GCLC (Glutamate--cysteine ligase), Felis catus

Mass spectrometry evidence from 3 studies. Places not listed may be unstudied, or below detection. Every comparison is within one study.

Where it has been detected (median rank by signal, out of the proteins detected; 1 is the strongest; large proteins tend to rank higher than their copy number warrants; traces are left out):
  oocytes  rank 130 of 3200 (1 study)
  blood serum  rank 1000 of 1600 (1 study)
  renal medulla  rank 1600 of 2400 (1 study)